PF3D7_1227800 (Elongator complex protein 3, putative), Plasmodium falciparum [Q8I5E0]

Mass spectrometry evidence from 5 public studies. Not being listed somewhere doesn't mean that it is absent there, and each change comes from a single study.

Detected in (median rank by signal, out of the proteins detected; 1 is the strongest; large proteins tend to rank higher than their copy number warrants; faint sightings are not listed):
* gametocytes: rank 1400 of 4300 (1 study)
* asexual blood stage (Plasmodium falciparum with Homo sapiens): rank 1800 of 5900 (1 study)
* cultured cells: rank 1700 of 3800 (2 studies, 960 to 2400)
* cultured cells (Plasmodium falciparum with Homo sapiens): rank 1600 of 2500 (1 study)

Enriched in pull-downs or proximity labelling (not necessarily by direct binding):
* streptavidin pull-downs from schizont-stage Plasmodium falciparum NF54 parasites cultured in human erythrocytes; PfSAMS-GFP-BirA pull-down vs wild-type NF54 control pull-down: quantified only in PfSAMS BioID (n=3)